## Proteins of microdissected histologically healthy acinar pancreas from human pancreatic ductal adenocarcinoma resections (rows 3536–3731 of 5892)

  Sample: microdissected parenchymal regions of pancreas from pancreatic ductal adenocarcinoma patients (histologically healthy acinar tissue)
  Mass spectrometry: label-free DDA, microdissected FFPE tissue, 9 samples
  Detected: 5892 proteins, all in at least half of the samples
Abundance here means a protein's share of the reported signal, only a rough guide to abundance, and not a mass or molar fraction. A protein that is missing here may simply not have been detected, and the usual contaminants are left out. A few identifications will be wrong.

| gene | accession | name | abundance (ppm) | found in |
| --- | --- | --- | --- | --- |
| ACSS2 | Q9NR19 | Acetyl-coenzyme A synthetase, cytoplasmic | 10 | 9/9 |
| SPARC | P09486 | SPARC | 10 | 9/9 |
| DAP3 | P51398 | Small ribosomal subunit protein mS29 | 10 | 9/9 |
| FLRT2 | O43155 | Leucine-rich repeat transmembrane protein FLRT2 | 10 | 9/9 |
| UBE3A | Q05086 | Ubiquitin-protein ligase E3A | 10 | 9/9 |
| BCAS1 | O75363 | Breast carcinoma-amplified sequence 1 | 10 | 9/9 |
| FER1L6 | Q2WGJ9 | Fer-1-like protein 6 | 10 | 9/9 |
| ZRANB2 | O95218 | Zinc finger Ran-binding domain-containing protein 2 | 10 | 9/9 |
| USP39 | Q53GS9 | Ubiquitin carboxyl-terminal hydrolase 39 | 10 | 9/9 |
| TP53BP1 | Q12888 | TP53-binding protein 1 | 10 | 9/9 |
| DNAAF5 | Q86Y56 | Dynein axonemal assembly factor 5 | 10 | 9/9 |
| MMP9 | P14780 | Matrix metalloproteinase-9 | 10 | 9/9 |
| GSDME | O60443 | Gasdermin-E | 10 | 9/9 |
| GOLT1B | Q9Y3E0 | Vesicle transport protein GOT1B | 10 | 9/9 |
| TACC1 | O75410 | Transforming acidic coiled-coil-containing protein 1 | 10 | 9/9 |
| MIOS | Q9NXC5 | GATOR2 complex protein MIOS | 10 | 9/9 |
| WDR26 | Q9H7D7 | WD repeat-containing protein 26 | 10 | 9/9 |
| MINDY1 | Q8N5J2 | Ubiquitin carboxyl-terminal hydrolase MINDY-1 | 10 | 9/9 |
| ARGLU1 | Q9NWB6 | Arginine and glutamate-rich protein 1 | 10 | 9/9 |
| MRPL13 | Q9BYD1 | Large ribosomal subunit protein uL13m | 10 | 9/9 |
| MRPL49 | Q13405 | Large ribosomal subunit protein mL49 | 10 | 9/9 |
| SDAD1 | Q9NVU7 | Protein SDA1 homolog | 10 | 9/9 |
| AGFG1 | P52594 | Arf-GAP domain and FG repeat-containing protein 1 | 10 | 9/9 |
| H3C15 | Q71DI3 | Histone H3.2 | 10 | 9/9 |
| PPIL3 | Q9H2H8 | Peptidyl-prolyl cis-trans isomerase-like 3 | 10 | 9/9 |
| ERH | P84090 | Enhancer of rudimentary homolog | 10 | 9/9 |
| FAM136A | Q96C01 | Protein FAM136A | 10 | 9/9 |
| BAG2 | O95816 | BAG family molecular chaperone regulator 2 | 10 | 9/9 |
| IMPDH1 | P20839 | Inosine-5'-monophosphate dehydrogenase 1 | 10 | 9/9 |
| CD5L | O43866 | CD5 antigen-like | 10 | 9/9 |
| PLCH1 | Q4KWH8 | 1-phosphatidylinositol 4,5-bisphosphate phosphodiesterase eta-1 | 10 | 9/9 |
| ACAP2 | Q15057 | Arf-GAP with coiled-coil, ANK repeat and PH domain-containing protein 2 | 10 | 9/9 |
| GRK2 | P25098 | Beta-adrenergic receptor kinase 1 | 10 | 9/9 |
| PPP1CC | P36873 | Serine/threonine-protein phosphatase PP1-gamma catalytic subunit | 10 | 9/9 |
| GOLIM4 | O00461 | Golgi integral membrane protein 4 | 10 | 9/9 |
| PBX1 | P40424 | Pre-B-cell leukemia transcription factor 1 | 10 | 9/9 |
| PPME1 | Q9Y570 | Protein phosphatase methylesterase 1 | 10 | 9/9 |
| P2RX4 | Q99571 | P2X purinoceptor 4 | 9.9 | 9/9 |
| TRIM56 | Q9BRZ2 | E3 ubiquitin-protein ligase TRIM56 | 9.9 | 9/9 |
| MAP2K3 | P46734 | Dual specificity mitogen-activated protein kinase kinase 3 | 9.9 | 9/9 |
| RAB33B | Q9H082 | Ras-related protein Rab-33B | 9.9 | 9/9 |
| MRPL23 | Q16540 | Large ribosomal subunit protein uL23m | 9.8 | 9/9 |
| WDR12 | Q9GZL7 | Ribosome biogenesis protein WDR12 | 9.8 | 9/9 |
| ICAM1 | P05362 | Intercellular adhesion molecule 1 | 9.8 | 9/9 |
| NDUFS4 | O43181 | NADH dehydrogenase [ubiquinone] iron-sulfur protein 4, mitochondrial | 9.8 | 9/9 |
| WDFY1 | Q8IWB7 | WD repeat and FYVE domain-containing protein 1 | 9.8 | 9/9 |
| FARP2 | O94887 | FERM, ARHGEF and pleckstrin domain-containing protein 2 | 9.8 | 9/9 |
| CNOT9 | Q92600 | CCR4-NOT transcription complex subunit 9 | 9.7 | 9/9 |
| CBFB | Q13951 | Core-binding factor subunit beta | 9.7 | 9/9 |
| MICAL1 | Q8TDZ2 | [F-actin]-monooxygenase MICAL1 | 9.7 | 9/9 |
| CES2 | O00748 | Cocaine esterase | 9.7 | 9/9 |
| MT-CYB | P00156 | Cytochrome b | 9.7 | 9/9 |
| RFTN1 | Q14699 | Raftlin | 9.7 | 8/9 |
| MRPS9 | P82933 | Small ribosomal subunit protein uS9m | 9.7 | 9/9 |
| LSM2 | Q9Y333 | U6 snRNA-associated Sm-like protein LSm2 | 9.7 | 9/9 |
| NUBP2 | Q9Y5Y2 | Cytosolic Fe-S cluster assembly factor NUBP2 | 9.7 | 9/9 |
| DHX29 | Q7Z478 | ATP-dependent RNA helicase DHX29 | 9.7 | 9/9 |
| NDUFA3 | O95167 | NADH dehydrogenase [ubiquinone] 1 alpha subcomplex subunit 3 | 9.7 | 9/9 |
| MRPS28 | Q9Y2Q9 | Small ribosomal subunit protein bS1m | 9.7 | 9/9 |
| FUT8 | Q9BYC5 | Alpha-(1,6)-fucosyltransferase | 9.6 | 9/9 |
| KDELR2 | P33947 | ER lumen protein-retaining receptor 2 | 9.6 | 9/9 |
| KIFBP | Q96EK5 | KIF-binding protein | 9.6 | 9/9 |
| MRPL3 | P09001 | Large ribosomal subunit protein uL3m | 9.6 | 9/9 |
| ABO | P16442 | Histo-blood group ABO system transferase | 9.6 | 9/9 |
| TMEM245 | Q9H330 | Transmembrane protein 245 | 9.5 | 9/9 |
| INPP1 | P49441 | Inositol polyphosphate 1-phosphatase | 9.5 | 9/9 |
| PLAT | P00750 | Tissue-type plasminogen activator | 9.5 | 9/9 |
| CCDC12 | Q8WUD4 | Coiled-coil domain-containing protein 12 | 9.5 | 9/9 |
| MFF | Q9GZY8 | Mitochondrial fission factor | 9.5 | 9/9 |
| MAPKAPK2 | P49137 | MAP kinase-activated protein kinase 2 | 9.5 | 9/9 |
| S100P | P25815 | Protein S100-P | 9.5 | 9/9 |
| INTS11 | Q5TA45 | Integrator complex subunit 11 | 9.5 | 9/9 |
| ATXN3 | P54252 | Ataxin-3 | 9.5 | 9/9 |
| LDLR | P01130 | Low-density lipoprotein receptor | 9.5 | 9/9 |
| MRRF | Q96E11 | Ribosome-recycling factor, mitochondrial | 9.5 | 9/9 |
| TOR1AIP2 | Q8NFQ8 | Torsin-1A-interacting protein 2 | 9.5 | 9/9 |
| APOM | O95445 | Apolipoprotein M | 9.5 | 9/9 |
| NUB1 | Q9Y5A7 | NEDD8 ultimate buster 1 | 9.5 | 9/9 |
| LY75 | O60449 | Lymphocyte antigen 75 | 9.4 | 9/9 |
| GOLM2 | Q6P4E1 | Protein GOLM2 | 9.4 | 9/9 |
| RAB22A | Q9UL26 | Ras-related protein Rab-22A | 9.4 | 9/9 |
| XPNPEP3 | Q9NQH7 | Xaa-Pro aminopeptidase 3 | 9.4 | 9/9 |
| MTHFD1L | Q6UB35 | Monofunctional C1-tetrahydrofolate synthase, mitochondrial | 9.4 | 9/9 |
| PPFIA1 | Q13136 | Liprin-alpha-1 | 9.4 | 9/9 |
| CLPTM1L | Q96KA5 | Lipid scramblase CLPTM1L | 9.4 | 9/9 |
| SBF2 | Q86WG5 | Myotubularin-related protein 13 | 9.4 | 9/9 |
| IGLV1-51 | P01701 | Immunoglobulin lambda variable 1-51 | 9.4 | 9/9 |
| MT-ND2 | P03891 | NADH-ubiquinone oxidoreductase chain 2 | 9.3 | 9/9 |
| RASAL1 | O95294 | RasGAP-activating-like protein 1 | 9.3 | 9/9 |
| SIRT5 | Q9NXA8 | NAD-dependent protein deacylase sirtuin-5, mitochondrial | 9.3 | 9/9 |
| ERGIC3 | Q9Y282 | Endoplasmic reticulum-Golgi intermediate compartment protein 3 | 9.3 | 9/9 |
| PANK4 | Q9NVE7 | 4'-phosphopantetheine phosphatase | 9.3 | 9/9 |
| ELF3 | P78545 | ETS-related transcription factor Elf-3 | 9.3 | 8/9 |
| ISLR | O14498 | Immunoglobulin superfamily containing leucine-rich repeat protein | 9.3 | 9/9 |
| GALNT7 | Q86SF2 | N-acetylgalactosaminyltransferase 7 | 9.3 | 9/9 |
| EXOC6 | Q8TAG9 | Exocyst complex component 6 | 9.2 | 9/9 |
| EIF2D | P41214 | Eukaryotic translation initiation factor 2D | 9.2 | 9/9 |
| MANBA | O00462 | Beta-mannosidase | 9.2 | 9/9 |
| SULT1A1 | P50225 | Sulfotransferase 1A1 | 9.2 | 9/9 |
| NECAP1 | Q8NC96 | Adaptin ear-binding coat-associated protein 1 | 9.2 | 9/9 |
| NARS2 | Q96I59 | Asparaginyl-tRNA synthetase | 9.2 | 9/9 |
| PCSK1N | Q9UHG2 | ProSAAS | 9.2 | 9/9 |
| MTR | Q99707 | Methionine synthase | 9.2 | 9/9 |
| TCEAL3 | Q969E4 | Transcription elongation factor A protein-like 3 | 9.2 | 9/9 |
| ELP1 | O95163 | Elongator complex protein 1 | 9.2 | 9/9 |
| GABPA | Q06546 | GA-binding protein alpha chain | 9.2 | 9/9 |
| GUCY1B1 | Q02153 | Guanylate cyclase soluble subunit beta-1 | 9.2 | 9/9 |
| STOML3 | Q8TAV4 | Stomatin-like protein 3 | 9.2 | 9/9 |
| NAE1 | Q13564 | NEDD8-activating enzyme E1 regulatory subunit | 9.2 | 9/9 |
| FKBP15 | Q5T1M5 | FK506-binding protein 15 | 9.2 | 9/9 |
| PALM | O75781 | Paralemmin-1 | 9.2 | 9/9 |
| HTATIP2 | Q9BUP3 | Protein HTATIP2 | 9.2 | 9/9 |
| TMEM201 | Q5SNT2 | Transmembrane protein 201 | 9.2 | 9/9 |
| SCFD2 | Q8WU76 | Sec1 family domain-containing protein 2 | 9.1 | 9/9 |
| PCDH1 | Q08174 | Protocadherin-1 | 9.1 | 9/9 |
| NUP188 | Q5SRE5 | Nucleoporin NUP188 | 9.1 | 9/9 |
| MMGT1 | Q8N4V1 | ER membrane protein complex subunit 5 | 9.1 | 7/9 |
| NT5C3A | Q9H0P0 | Cytosolic 5'-nucleotidase 3A | 9.1 | 9/9 |
| IFIT3 | O14879 | Interferon-induced protein with tetratricopeptide repeats 3 | 9.1 | 9/9 |
| CLIC2 | O15247 | Chloride intracellular channel protein 2 | 9.1 | 9/9 |
| SRBD1 | Q8N5C6 | S1 RNA-binding domain-containing protein 1 | 9.1 | 9/9 |
| SNX17 | Q15036 | Sorting nexin-17 | 9.1 | 9/9 |
| ST3GAL1 | Q11201 | CMP-N-acetylneuraminate-beta-galactosamide-alpha-2,3-sialyltransferase 1 | 9.1 | 9/9 |
| ARFGEF3 | Q5TH69 | Brefeldin A-inhibited guanine nucleotide-exchange protein 3 | 9.1 | 9/9 |
| ASF1A | Q9Y294 | Histone chaperone ASF1A | 9.1 | 9/9 |
| RAPH1 | Q70E73 | Ras-associated and pleckstrin homology domains-containing protein 1 | 9.1 | 8/9 |
| ACBD5 | Q5T8D3 | Acyl-CoA-binding domain-containing protein 5 | 9.1 | 9/9 |
| TMUB1 | Q9BVT8 | Transmembrane and ubiquitin-like domain-containing protein 1 | 9.1 | 9/9 |
| DAP | P51397 | Death-associated protein 1 | 9.1 | 9/9 |
| UBE2V2 | Q15819 | Ubiquitin-conjugating enzyme E2 variant 2 | 9.1 | 9/9 |
| NLRC3 | Q7RTR2 | NLR family CARD domain-containing protein 3 | 9 | 9/9 |
| COG8 | Q96MW5 | Conserved oligomeric Golgi complex subunit 8 | 9 | 9/9 |
| FGD4 | Q96M96 | FYVE, RhoGEF and PH domain-containing protein 4 | 9 | 9/9 |
| HK3 | P52790 | Hexokinase-3 | 9 | 9/9 |
| DNM1 | Q05193 | Dynamin-1 | 9 | 9/9 |
| TMEM14C | Q9P0S9 | Transmembrane protein 14C | 9 | 9/9 |
| SUMO1 | P63165 | Small ubiquitin-related modifier 1 | 9 | 9/9 |
| EEF1A2 | Q05639 | Elongation factor 1-alpha 2 | 9 | 9/9 |
| AGFG2 | O95081 | Arf-GAP domain and FG repeat-containing protein 2 | 9 | 8/9 |
| PRPF38A | Q8NAV1 | Pre-mRNA-splicing factor 38A | 9 | 9/9 |
| KANK4 | Q5T7N3 | KN motif and ankyrin repeat domain-containing protein 4 | 9 | 9/9 |
| SERPINA6 | P08185 | Corticosteroid-binding globulin | 9 | 9/9 |
| AGAP3 | Q96P47 | Arf-GAP with GTPase, ANK repeat and PH domain-containing protein 3 | 8.9 | 9/9 |
| UAP1L1 | Q3KQV9 | UDP-N-acetylhexosamine pyrophosphorylase-like protein 1 | 8.9 | 9/9 |
| SLC7A5 | Q01650 | Large neutral amino acids transporter small subunit 1 | 8.9 | 9/9 |
| DCUN1D1 | Q96GG9 | DCN1-like protein 1 | 8.9 | 9/9 |
| PI4K2A | Q9BTU6 | Phosphatidylinositol 4-kinase type 2-alpha | 8.9 | 9/9 |
| PPP1R8 | Q12972 | Nuclear inhibitor of protein phosphatase 1 | 8.9 | 9/9 |
| EMC3 | Q9P0I2 | ER membrane protein complex subunit 3 | 8.9 | 9/9 |
| MCAM | P43121 | Cell surface glycoprotein MUC18 | 8.9 | 9/9 |
| HEXIM1 | O94992 | Protein HEXIM1 | 8.9 | 9/9 |
| RAB32 | Q13637 | Ras-related protein Rab-32 | 8.9 | 9/9 |
| BLOC1S1 | P78537 | Biogenesis of lysosome-related organelles complex 1 subunit 1 | 8.9 | 9/9 |
| YLPM1 | P49750 | YLP motif-containing protein 1 | 8.9 | 9/9 |
| QTRT2 | Q9H974 | Queuine tRNA-ribosyltransferase accessory subunit 2 | 8.9 | 9/9 |
| STAM2 | O75886 | Signal transducing adapter molecule 2 | 8.8 | 9/9 |
| NAA25 | Q14CX7 | N-alpha-acetyltransferase 25, NatB auxiliary subunit | 8.8 | 9/9 |
| DHRS3 | O75911 | Short-chain dehydrogenase/reductase 3 | 8.8 | 9/9 |
| SH2D4A | Q9H788 | SH2 domain-containing protein 4A | 8.8 | 9/9 |
| EIPR1 | Q53HC9 | EARP and GARP complex-interacting protein 1 | 8.8 | 9/9 |
| DERL2 | Q9GZP9 | Derlin-2 | 8.8 | 9/9 |
| STK38 | Q15208 | Serine/threonine-protein kinase 38 | 8.8 | 9/9 |
| CTNNBL1 | Q8WYA6 | Beta-catenin-like protein 1 | 8.8 | 9/9 |
| PROS1 | P07225 | Vitamin K-dependent protein S | 8.8 | 9/9 |
| COA6 | Q5JTJ3 | Cytochrome c oxidase assembly factor 6 homolog | 8.8 | 9/9 |
| PICK1 | Q9NRD5 | PRKCA-binding protein | 8.8 | 9/9 |
| STK38L | Q9Y2H1 | Serine/threonine-protein kinase 38-like | 8.7 | 9/9 |
| RBBP9 | O75884 | Serine hydrolase RBBP9 | 8.7 | 9/9 |
| NF1 | P21359 | Neurofibromin | 8.7 | 9/9 |
| NOX1 | Q9Y5S8 | NADPH oxidase 1 | 8.7 | 9/9 |
| NHP2 | Q9NX24 | H/ACA ribonucleoprotein complex subunit 2 | 8.7 | 9/9 |
| HAX1 | O00165 | HCLS1-associated protein X-1 | 8.7 | 9/9 |
| SLC12A5 | Q9H2X9 | Solute carrier family 12 member 5 | 8.7 | 9/9 |
| PPM1B | O75688 | Protein phosphatase 1B | 8.7 | 9/9 |
| NEU1 | Q99519 | Sialidase-1 | 8.7 | 9/9 |
| GPC1 | P35052 | Glypican-1 | 8.6 | 9/9 |
| CCDC91 | Q7Z6B0 | Coiled-coil domain-containing protein 91 | 8.6 | 9/9 |
| STUB1 | Q9UNE7 | E3 ubiquitin-protein ligase CHIP | 8.6 | 9/9 |
| PSMG2 | Q969U7 | Proteasome assembly chaperone 2 | 8.6 | 9/9 |
| NCK1 | P16333 | SH2/SH3 adapter protein NCK1 | 8.6 | 9/9 |
| MOCS3 | O95396 | Adenylyltransferase and sulfurtransferase MOCS3 | 8.6 | 9/9 |
| PCBD2 | Q9H0N5 | Pterin-4-alpha-carbinolamine dehydratase 2 | 8.6 | 9/9 |
| RABAC1 | Q9UI14 | Prenylated Rab acceptor protein 1 | 8.6 | 9/9 |
| BST1 | Q10588 | ADP-ribosyl cyclase/cyclic ADP-ribose hydrolase 2 | 8.6 | 9/9 |
| B4GALT1 | P15291 | Beta-1,4-galactosyltransferase 1 | 8.6 | 9/9 |
| PYGM | P11217 | Glycogen phosphorylase, muscle form | 8.6 | 9/9 |
| POLR1B | Q9H9Y6 | DNA-directed RNA polymerase I subunit RPA2 | 8.6 | 9/9 |
| ACOT11 | Q8WXI4 | Acyl-coenzyme A thioesterase 11 | 8.6 | 9/9 |
| MYO7B | Q6PIF6 | Unconventional myosin-VIIb | 8.6 | 9/9 |
| TNS2 | Q63HR2 | Tensin-2 | 8.6 | 9/9 |
| PAPOLA | P51003 | Poly(A) polymerase alpha | 8.6 | 9/9 |
| ARL8A | Q96BM9 | ADP-ribosylation factor-like protein 8A | 8.6 | 9/9 |
| USP48 | Q86UV5 | Ubiquitin carboxyl-terminal hydrolase 48 | 8.6 | 9/9 |
| MTM1 | Q13496 | Myotubularin | 8.6 | 9/9 |
| MTHFS | P49914 | 5-formyltetrahydrofolate cyclo-ligase | 8.5 | 9/9 |
| EMC4 | Q5J8M3 | ER membrane protein complex subunit 4 | 8.5 | 9/9 |